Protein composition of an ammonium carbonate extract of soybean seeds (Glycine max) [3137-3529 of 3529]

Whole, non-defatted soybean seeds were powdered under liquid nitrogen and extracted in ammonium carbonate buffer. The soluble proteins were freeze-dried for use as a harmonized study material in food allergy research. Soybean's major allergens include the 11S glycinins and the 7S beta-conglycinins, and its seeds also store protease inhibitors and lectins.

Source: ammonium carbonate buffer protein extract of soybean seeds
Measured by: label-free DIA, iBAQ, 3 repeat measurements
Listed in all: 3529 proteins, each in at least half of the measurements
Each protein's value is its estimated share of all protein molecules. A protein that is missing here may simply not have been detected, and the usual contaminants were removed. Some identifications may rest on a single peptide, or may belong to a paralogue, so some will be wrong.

Id,Protein name,Abundance (ppm)
A0A0R0J669,CCR4-NOT transcription complex subunit 1,0.55
A0A0R0F2V7,BEACH-type PH domain-containing protein,0.55
A0A0R0G6D0,Nucleoprotein TPR/MLP1-2 domain-containing protein,0.55
GLYMA_11G123400,Uncharacterized protein,0.55
I1MZ51,Coronatine-insensitive protein 1,0.55
LOC100789052,Association with the SNF1 complex (ASC) domain-containing protein,0.55
A0A0R0KM95,RRM domain-containing protein,0.54
LOC100793519,Rubisco accumulation factor 1 C-terminal domain-containing protein,0.54
LOC100789988,SEC7 domain-containing protein,0.53
LOC100786909,Strictosidine synthase conserved region domain-containing protein,0.53
LOC100809877,Mitochondrial proton/calcium exchanger protein,0.53
I1LFF0,Uncharacterized protein,0.53
LOC100526992,Elongator complex protein 1,0.53
A0A0R0FJF5,Sucrose synthase,0.52
I1JJT2,GOLD domain-containing protein,0.52
A0A0R0IGI3,FRIGIDA-like protein,0.52
I1L3F8,Hydroxymethylglutaryl-CoA synthase,0.52
LOC100807527,Sucrose-phosphate synthase,0.52
LOC100782652,AAA+ ATPase domain-containing protein,0.51
K7KUE2,DUF547 domain-containing protein,0.51
GLYMA_19G122900,RRM domain-containing protein,0.51
I1LMP7,Nematode resistance protein-like HSPRO2,0.51
LOC100778073,W2 domain-containing protein,0.51
I1K4M6,C2 domain-containing protein,0.51
LOC100795673,Glycine cleavage system P protein,0.51
LOC100791083,Protein transport protein Sec24-like,0.51
I1LVA7,"UDP-glucose 4,6-dehydratase",0.51
A0A0R0H1R8,non-specific serine/threonine protein kinase,0.51
LOC100776446,Bifunctional aspartate aminotransferase and glutamate/aspartate-prephenate aminotransferase,0.51
LOC100819012,HECT-type E3 ubiquitin transferase,0.51
LOC100802932,Uncharacterized protein,0.51
I1MS22,FYVE-type domain-containing protein,0.5
I1LKY8,Rieske domain-containing protein,0.5
LOC100796153,Vacuolar protein sorting-associated protein,0.5
Lx2,Lipoxygenase,0.5
A0A0R4J4U0,"carotenoid 9,10-dioxygenase",0.5
A0A0R0ER54,Uncharacterized protein,0.5
LOC100807968,"Ferredoxin--NADP reductase, chloroplastic",0.5
LOC100787759,arogenate dehydratase,0.49
I1LJ94,V-type proton ATPase subunit a,0.49
A0A0R0ENA8,DNA helicase,0.49
I1JJ04,Reticulon-like protein,0.49
C6T9P9,glutathione transferase,0.49
I1MJK2,non-specific serine/threonine protein kinase,0.49
LOC100786047,Uncharacterized protein,0.49
I1J8S7,Uncharacterized protein,0.49
GLYMA_19G232100,Large ribosomal subunit protein uL15/eL18 domain-containing protein,0.48
LOC100797945,Uncharacterized protein,0.48
A0A1V0PL25,Argonaute 5,0.48
LOC100795668,Carboxypeptidase,0.48
I1LN00,Uncharacterized protein,0.48
C6SVV4,Ribosomal protein S19,0.47
F6'H1,Feruloyl CoA ortho-hydroxylase 1,0.47
LOC100783936,ribose-5-phosphate isomerase,0.47
GLYMA_08G356000,DNA/RNA-binding protein Alba-like domain-containing protein,0.47
LOC100811719,Cysteine proteinase,0.47
LOC100816537,Uncharacterized protein,0.47
LOC100816737,Pyruvate dehydrogenase E1 component subunit alpha,0.47
B3TDK9,Lipoxygenase,0.46
LOC100781247,Pyridine nucleotide-disulfide oxidoreductase domain-containing protein 2,0.46
HAL3A,Phosphopantothenoylcysteine decarboxylase HAL3a,0.46
I1J575,Signal recognition particle receptor subunit beta,0.46
I1JXE2,Vignain,0.46
A0A0R0GA69,Aspartic proteinase,0.45
LOC100793289,Endoglucanase,0.45
I1LKP2,Nicalin,0.45
K7MEB1,methionine S-methyltransferase,0.45
GSTU1,glutathione transferase,0.45
LOC100795772,Importin N-terminal domain-containing protein,0.45
LOC100805072,Coatomer subunit alpha,0.45
LOC100784112,Malic enzyme,0.44
A0A0R0HMU8,TMEM205-like domain-containing protein,0.44
A0A0R0GIC4,Fe2OG dioxygenase domain-containing protein,0.44
A0A0R0FSS2,Exocyst complex component Sec10,0.44
I1L235,Uncharacterized protein,0.44
I1JQT4,RNA helicase,0.44
LOC100778658,Uncharacterized protein,0.44
C6TCI6,Glutamate decarboxylase,0.44
LOC100800731,Pentacotripeptide-repeat region of PRORP domain-containing protein,0.44
LOC100780688,Fibronectin type III-like domain-containing protein,0.44
I1L2Q5,"Outer envelope pore protein 24, chloroplastic",0.43
C6SW70,Ribosomal protein L30 ferredoxin-like fold domain-containing protein,0.43
LOC100796960,RRM domain-containing protein,0.43
A0A0R0L5B1,starch synthase,0.43
A0A0R4J3X2,YTH domain-containing family protein,0.43
I1L3V7,dolichyl-diphosphooligosaccharide--protein glycotransferase,0.42
I1L1L2,DNA-directed RNA polymerase subunit beta,0.42
C6TLE6,Eukaryotic translation initiation factor 4E-1,0.42
A0A0R0JQ05,S phase cyclin A-associated protein in the endoplasmic reticulum N-terminal domain-containing protein,0.42
A0A0R0IC55,2-phosphoglycerate kinase,0.42
LOC100806175,RING-type E3 ubiquitin transferase,0.42
ZFP03,ZFP03,0.41
C6TN10,ADP/ATP translocase,0.41
I1J8G3,Phospholipase D,0.41
I1N5Q9,PDZ domain-containing protein,0.41
I1KGP3,"alpha-1,2-Mannosidase",0.41
LOC100789882,Mechanosensitive ion channel protein,0.41
CYP71D10,Cytochrome P450 71D10,0.4
I1LL42,Uncharacterized protein,0.4
I1L899,Glutathione reductase,0.4
I1M6M4,peptidylprolyl isomerase,0.4
LOC100817321,non-specific serine/threonine protein kinase,0.4
LOC100775288,Uncharacterized protein,0.4
LOC100785241,Cytochrome P450,0.4
GLYMA_07G200100,Ubiquitin-like domain-containing protein,0.4
LOC100776416,Glycosyltransferase,0.39
LOC100775998,Translation initiation factor eIF2B subunit delta,0.39
Q6PP98,Protein-serine/threonine kinase,0.39
LOC100808412,Carboxypeptidase,0.39
LOC100819747,peptidylprolyl isomerase,0.39
A0A0R0H360,E3 UFM1-protein ligase 1 homolog,0.38
A0A0R0JTT3,MHD domain-containing protein,0.38
I1KGC3,Transmembrane 9 superfamily member,0.38
I1JWI5,Ataxin-2 C-terminal domain-containing protein,0.38
GLYMA_15G003100,Beta-ketoacyl-[acyl-carrier-protein] synthase III C-terminal domain-containing protein,0.38
A0A0R0HXH4,"Methylcrotonoyl-CoA carboxylase subunit alpha, mitochondrial",0.37
A0A0R0IPX7,VHS domain-containing protein,0.37
A0A0R0GVF8,Beta-glucosidase 18-like,0.37
I1KZF7,DUF7906 domain-containing protein,0.37
K7LBE9,SIT4 phosphatase-associated family protein,0.37
C6SYG0,MPN domain-containing protein,0.37
LOC100790595,aspartyl aminopeptidase,0.37
LOC100803794,CCR4-NOT transcription complex subunit 1,0.37
LOC100799565,RING-type domain-containing protein,0.36
LOC100819819,26S proteasome regulatory subunit 6B homolog,0.36
I1M5N9,Aminotransferase class I/classII large domain-containing protein,0.36
I1J630,Probable 6-phosphogluconolactonase,0.36
C6TG29,"Cystathionine beta-lyase, chloroplastic",0.36
LOC100811704,Phosphoglycerate mutase family protein,0.36
LOC100807193,non-specific serine/threonine protein kinase,0.36
I1KDJ8,Translocon Sec61/SecY plug domain-containing protein,0.35
I1K0Q4,asparagine--tRNA ligase,0.35
GLYMA_18G015500,LanC-like protein GCL1,0.35
LOC100780202,AP-4 complex subunit epsilon,0.35
I1KM26,CBS domain-containing protein,0.35
LOC100792702,Transportin-1,0.35
LOC100807557,Sec23/Sec24 trunk domain-containing protein,0.34
LOC100781137,NADP-dependent oxidoreductase domain-containing protein,0.34
LOC100783515,Peptide N-acetyl-beta-D-glucosaminyl asparaginase amidase A N-terminal domain-containing protein,0.34
I1KVP5,TRF2/HOY1 PH-like domain-containing protein,0.34
I1JU62,Transmembrane 9 superfamily member,0.34
GLYMA_17G200600,CWF21 domain-containing protein,0.34
LOC100804606,DUF7788 domain-containing protein,0.33
GLYMA_09G042000,Acyl-CoA dehydrogenase IBR3,0.33
LOC100818130,T-complex protein 1 subunit alpha,0.33
LOC100789856,TOG domain-containing protein,0.33
I1K5N3,Pectinesterase inhibitor domain-containing protein,0.33
A0A0R0HJJ7,Serine/threonine-protein kinase TOR,0.33
LOC100785590,Pectate lyase superfamily protein domain-containing protein,0.33
LOC100803121,Uncharacterized protein,0.33
LOC100781998,DUF7894 domain-containing protein,0.32
I1MEB0,Pre-mRNA-splicing factor SYF1,0.32
A0A0R0IMN8,Glutathione peroxidase,0.32
LOC100797673,Clp R domain-containing protein,0.32
I1MTH1,Pantothenate kinase 2,0.31
A0A0R0I1T7,Pseudouridine-5'-phosphate glycosidase,0.31
I1JSW6,Transducin/WD40 repeat-like superfamily protein,0.31
LOC100818738,Protein YIP,0.31
GLYMA_18G130500,pyruvate dehydrogenase (acetyl-transferring),0.31
A0A0R0E3P1,FF domain-containing protein,0.31
GLYMA_08G081900,Methyltransferase type 11 domain-containing protein,0.31
I1LW70,SGTA homodimerisation domain-containing protein,0.31
LOC100811943,Serine/threonine-protein phosphatase,0.31
LOC100806355,Uncharacterized protein,0.3
I1JUT9,ER membrane protein complex subunit 1,0.3
I1LY51,NADH:flavin oxidoreductase/NADH oxidase N-terminal domain-containing protein,0.3
GLYMA_08G006300,Amidase domain-containing protein,0.3
LOC100814193,phosphoserine phosphatase,0.3
GmSGT2,Soyasapogenol B glucuronide galactosyltransferase,0.3
LOC100791309,SH3 domain-containing protein,0.29
I1LF90,"Dihydroorotate dehydrogenase (quinone), mitochondrial",0.29
I1M544,RBR-type E3 ubiquitin transferase,0.29
LOC100804285,"Elongation factor Ts, mitochondrial",0.29
A0A0R0KIX6,PsbP C-terminal domain-containing protein,0.29
GLYMA_06G155700,F-box domain-containing protein,0.29
C6TEM0,peptide-methionine (S)-S-oxide reductase,0.29
C6TBP9,t-SNARE coiled-coil homology domain-containing protein,0.29
C6TK09,Autophagy-related protein 3,0.28
I1LWT5,Eukaryotic translation initiation factor 3 subunit M,0.28
I1L9C8,BZIP domain-containing protein,0.28
A0A368UHM1,Protein CLP1 homolog,0.28
I1LK44,K-stimulated pyrophosphate-energized sodium pump protein,0.28
A0A0R0EW28,hydroxymethylglutaryl-CoA lyase,0.28
GLYMA_19G245900,Amine oxidase domain-containing protein,0.27
A0A0R0I5U3,MIF4G domain-containing protein,0.27
A0A368UM03,Uncharacterized protein,0.27
K7MVJ7,Protein SWEETIE,0.27
I1JFT2,Glycosyltransferase,0.27
I1KRS9,Transmembrane protein 214-A,0.27
A0A0R0HNI5,Acyl-coenzyme A oxidase,0.27
A0A0R0GQV9,TIR domain-containing protein,0.27
I1MC26,Vacuolar protein sorting-associated protein 35,0.27
LOC100814705,tRNA (guanine(10)-N(2))-methyltransferase,0.27
I1KTP4,Uncharacterized protein,0.27
LOC100807007,Beta-adaptin-like protein,0.27
I1L4Z3,RRM domain-containing protein,0.26
LOC100794691,Complex III subunit II,0.26
I1MGX8,HIT domain-containing protein,0.26
LOC100792816,Uncharacterized protein,0.26
LOC100787264,Trafficking protein particle complex II-specific subunit 130 homolog,0.26
LOC100793496,"Histidinol dehydrogenase, chloroplastic",0.26
I1JC14,"alpha,alpha-trehalose-phosphate synthase (UDP-forming)",0.25
I1K7X2,Uncharacterized protein,0.25
LOC100802432,Anamorsin homolog,0.25
petB,Cytochrome b6,0.25
K7KDF4,Uncharacterized protein,0.25
LOC100794702,Uncharacterized protein,0.25
I1JQ96,Trafficking protein particle complex subunit 8,0.24
LOC100796192,Dolichyl-diphosphooligosaccharide--protein glycosyltransferase subunit 1,0.24
A0A0R0KFY8,ubiquitinyl hydrolase 1,0.24
LOC100775958,Exocyst subunit Exo70 family protein,0.24
LOC100792386,Glycosyltransferase,0.24
A0A0R0EFX0,Alpha-ketoglutarate-dependent dioxygenase AlkB-like domain-containing protein,0.24
LOC100790936,Exostosin GT47 domain-containing protein,0.24
LOC100779066,"Alpha-1,4 glucan phosphorylase",0.24
B7U527,alanine--glyoxylate transaminase,0.24
A0A0R0EMX6,CNNM transmembrane domain-containing protein,0.24
I1K363,"3'(2'),5'-bisphosphate nucleotidase",0.23
LOC100809739,Uncharacterized protein,0.23
LOC100809289,Vacuolar protein sorting-associated protein 35,0.23
A0A0R4J443,Beta-amylase,0.23
LOC100786041,RNA helicase,0.23
I1KXX0,CTLH domain-containing protein,0.23
A0A0R0GM95,Fungal lipase-type domain-containing protein,0.23
A0A0R0G1E8,Uncharacterized protein,0.23
I1KQP5,sphingosine kinase,0.23
A0A0R0EL36,Transcription elongation factor spt6,0.23
A0A0R0HSV6,Protein translocase subunit SecA,0.23
I1NEN3,EF-hand domain-containing protein,0.23
A0A0R0HLZ4,"3-dehydroquinate synthase, chloroplastic",0.22
I1JRW6,BTB domain-containing protein,0.22
LOC100779987,Ketose-bisphosphate aldolase class-II family protein,0.22
A0A0R0HPS3,Alpha-L-arabinofuranosidase B arabinose-binding domain-containing protein,0.22
LOC100795121,Uncharacterized protein,0.22
H2BER4,4-coumarate--CoA ligase-like 7-like,0.22
I1LIK9,30S ribosomal protein S9,0.22
A0A0R0E4R5,Inosine nucleosidase,0.22
LOC100799195,Fe2OG dioxygenase domain-containing protein,0.21
A0A0R0H4A5,"Protein THYLAKOID FORMATION1, chloroplastic",0.21
GLYMA_05G011600,Protein kinase domain-containing protein,0.21
I1LBV2,Protein pelota homolog,0.21
A0A0R0ILN4,MICOS complex subunit MIC60,0.21
A0A0R0IUV8,Cullin family profile domain-containing protein,0.21
A0A0R0EB98,Glycosyl hydrolase family 95 N-terminal domain-containing protein,0.21
LOC100783023,Importin N-terminal domain-containing protein,0.21
LOC100782819,Replication protein A C-terminal domain-containing protein,0.21
I1KBN0,Ultraviolet-B receptor UVR8,0.21
A0A0R0J1C6,RmlD-like substrate binding domain-containing protein,0.2
LOC100801153,Beta-adaptin-like protein,0.2
A0A0R0K2N8,FYVE-type domain-containing protein,0.2
C6SXE2,Senescence-associated protein,0.2
A0A0R0FSS6,Aberrant root formation protein 4,0.2
A0A0R0IG82,Aldehyde dehydrogenase 1,0.2
I1LIK7,biotin synthase,0.2
I1LZV0,ABC transporter domain-containing protein,0.2
A0A0R0GWC7,Glutamate receptor,0.19
GLYMA_17G256100,Aconitase/3-isopropylmalate dehydratase large subunit alpha/beta/alpha domain-containing protein,0.19
I1N1Z9,G3BP-like protein,0.19
K7LSM2,BZIP domain-containing protein,0.19
ITPK2,Inositol-tetrakisphosphate 1-kinase 2,0.19
I1J414,Armadillo-like repeats domain-containing protein,0.18
LOC100815221,AP-3 complex subunit delta,0.18
GLYMA_14G162300,glutamate synthase (NADH),0.18
I1LLA0,Xanthoxin dehydrogenase,0.18
LOC100778644,Uncharacterized protein,0.18
I1KWC8,BAG domain-containing protein,0.18
A0A0R0HUM4,Starch synthase catalytic domain-containing protein,0.18
A0A0R0EX84,Neutral ceramidase,0.18
GLYMA_20G054400,Nucleotide exchange factor Fes1 domain-containing protein,0.18
I1JZT5,Plasma membrane ATPase,0.17
A0A0R0K6G4,HECT-type E3 ubiquitin transferase,0.17
I1L0M7,CCHC-type domain-containing protein,0.17
LOC100803269,Serine/threonine-protein phosphatase 4 regulatory subunit 2,0.17
A0A0R0LDY1,ELYS-like domain-containing protein,0.17
LOC100797431,TOG domain-containing protein,0.16
GLYMA_05G098600,Lipoxygenase domain-containing protein,0.16
A0A0R0G2V0,CobQ/CobB/MinD/ParA nucleotide binding domain-containing protein,0.16
I1JQF2,SCD domain-containing protein,0.16
LOC100812079,Protein VACUOLELESS1,0.16
I1LNN1,B30.2/SPRY domain-containing protein,0.15
I1LV30,Uncharacterized protein,0.15
LOC100807339,Uncharacterized protein,0.15
K7LW90,Uncharacterized protein,0.15
LOC100811159,AB hydrolase-1 domain-containing protein,0.15
A0A0R0HVZ4,Exocyst subunit Exo70 family protein,0.15
LOC100816361,WEB family protein,0.15
I1JI23,histone acetyltransferase,0.15
A0A0R0IVU0,Ras-related protein Rab11A,0.15
A0A368UHZ3,F5/8 type C domain-containing protein,0.15
A0A0R0JUP6,ATP synthase mitochondrial F1 complex assembly factor 1,0.15
I1JD36,Ribosomal RNA-processing protein 42,0.14
I1L6S3,Uncharacterized protein,0.14
A0A0R0KPJ4,CYRIA/CYRIB Rac1 binding domain-containing protein,0.14
A0A0R0GKM3,Uncharacterized protein,0.14
I1JP19,Deoxyhypusine hydroxylase,0.14
K7LKX4,non-specific serine/threonine protein kinase,0.14
LOC100783778,Glycosyltransferase,0.14
LOC100794254,Conserved oligomeric Golgi complex subunit 6,0.14
LOC100815134,Uncharacterized protein,0.13
A0A0R0IG43,Galacturonokinase,0.13
LOC100787720,Lysine--tRNA ligase,0.13
LOC100808218,Ig-like domain-containing protein,0.13
GLYMA_13G065700,Exocyst subunit Exo70 family protein,0.13
I1K3M3,Histone-binding protein RBBP4-like N-terminal domain-containing protein,0.13
C6T8U3,CCR4-NOT transcription complex subunit 11,0.12
LOC100795946,Rab escort protein 1,0.12
LOC100776155,Uncharacterized protein,0.12
A0A0R0L7Y1,Clathrin heavy chain,0.12
A0A0R0FN05,Gamma-tubulin complex component,0.12
A0A0R0K1G4,tRNA(Ile)-lysidine/2-thiocytidine synthase N-terminal domain-containing protein,0.12
I1L1N9,Uncharacterized protein,0.12
rpoC2,DNA-directed RNA polymerase subunit beta'',0.12
LOC100802459,Lipoxygenase,0.12
I1K1T0,Uncharacterized protein,0.11
LOC100800309,xanthine dehydrogenase,0.11
LOC100784849,Peptidase A1 domain-containing protein,0.11
I1JR04,"Translation initiation factor IF-2, mitochondrial",0.11
I1LBH5,Protein MON2 homolog,0.11
HDT6,C2H2-type domain-containing protein,0.11
LOC100813168,Sucrose-phosphate synthase,0.11
A0A0R0LAR1,SEC7 domain-containing protein,0.11
LOC100780877,MHD1 domain-containing protein,0.11
A0A0R0KP83,5'-3' exoribonuclease,0.11
A0A0R0F8D6,Xyloglucan endotransglucosylase/hydrolase,0.1
LOC100781799,Vacuolar protein sorting-associated protein,0.099
LOC100789403,DUF7798 domain-containing protein,0.098
LOC100789699,Damage-control phosphatase ARMT1-like metal-binding domain-containing protein,0.098
K7MFC0,GYF domain-containing protein,0.095
I1JTQ9,Interferon-related developmental regulator N-terminal domain-containing protein,0.093
A0A0R0FSW8,Cleavage/polyadenylation specificity factor A subunit C-terminal domain-containing protein,0.093
LOC100820420,PB1 domain-containing protein,0.093
LOC100808698,Survival protein SurE-like phosphatase/nucleotidase domain-containing protein,0.091
A0A0R0JIF2,Ufm1-specific protease,0.09
LOC100804432,Vacuolar protein sorting-associated protein 54 C-terminal domain-containing protein,0.085
LOC100803620,Bifunctional fucokinase/fucose pyrophosphorylase,0.083
A0A0R0E3I9,NOT2/NOT3/NOT5 C-terminal domain-containing protein,0.079
LOC100794866,EF-hand domain-containing protein,0.079
LOC100787940,Carboxypeptidase,0.077
A0A0R0EQ48,Ubiquitin carboxyl-terminal hydrolase,0.077
I1JDT8,ACT domain-containing protein ACR,0.076
LOC100781020,Cytochrome P450,0.074
K7L0I1,Arf-GAP domain-containing protein,0.07
LOC102667698,mTERF protein,0.064
A0A0R0IIL5,Helicase ATP-binding domain-containing protein,0.063
LOC100819369,"RuBisCO large subunit-binding protein subunit beta, chloroplastic",0.062
K7LAK0,Eukaryotic translation initiation factor 4G,0.061
LOC100775576,E3 ubiquitin-protein ligase listerin,0.06
LOC100801853,Nucleoporin Nup88,0.059
A0A0R0JFQ3,Transcription elongation factor SPT5,0.057
LOC100794026,Uncharacterized protein,0.055
LOC100818358,J domain-containing protein,0.054
A0A0R0F6U6,Patatin,0.054
LOC100809646,phosphopyruvate hydratase,0.051
A0A0R0EGX0,Histone deacetylase interacting domain-containing protein,0.05
A0A0R0F536,Amidohydrolase-related domain-containing protein,0.05
A0A0R0FBU8,Kinesin motor domain-containing protein,0.049
K7MEW3,Uncharacterized protein,0.047
I1JJ41,Conserved oligomeric Golgi complex subunit 5,0.047
I1KAW5,Sec39 domain-containing protein,0.046
C6TKG9,hydroxyacylglutathione hydrolase,0.044
A0A0R0JXN0,RNA cytidine acetyltransferase,0.042
GLYMA_09G082900,Glycosyltransferase,0.038
GLYMA_12G104300,Uncharacterized protein,0.038
LOC100789212,AB hydrolase-1 domain-containing protein,0.037
GLYMA_03G006700,Cysteine synthase,0.032
LOC100785785,Translocator protein homolog,0.032
A0A0R0FIF0,"glucan endo-1,3-beta-D-glucosidase",0.031
LOC100499883,Ribosomal protein L19,0.028
C6SXF6,Defective in cullin neddylation protein,0.023
LOC100776325,Auxin transport protein BIG,0.018
LOC100819389,Uncharacterized protein,0.017
GLYMA_12G226100,protein-serine/threonine phosphatase,0.016
I1JKI9,C2 domain-containing protein,0.015
LOC100800422,Uncharacterized protein,0.014
A0A068JEE3,Chalcone-flavonone isomerase family protein,0.014
LOC100785256,Fiber protein Fb11,0.013
A0A0R0H390,Peroxisome biogenesis protein 22,0.011
LOC106796585,Uncharacterized protein,0.01
A0A368ULX2,Activator of Hsp90 ATPase AHSA1-like N-terminal domain-containing protein,0.0099
LOC100793152,Virilizer N-terminal domain-containing protein,0.0097
I1M0R1,U-box domain-containing protein,0.0088
A0A0R0LAZ3,SET domain-containing protein,0.0081
LOC100814496,Uncharacterized protein,0.0079
A0A0R0G967,Alcohol dehydrogenase-like N-terminal domain-containing protein,0.0055
A0A0R0J8W7,Tudor domain-containing protein,0.0044
LOC100794892,MOSC domain-containing protein,0.0034
I1JG59,J domain-containing protein,0.0023
I1LFA4,EF-hand domain-containing protein,0.00042
K7LR87,Fe2OG dioxygenase domain-containing protein,0.00028
A0A0R0JU37,Uncharacterized protein,0.000066
C6T0I5,Cytokinin riboside 5'-monophosphate phosphoribohydrolase,0.000051
LOC100779946,Sialidase domain-containing protein,0.000034
I1LVB2,Nucleoporin autopeptidase,0.000017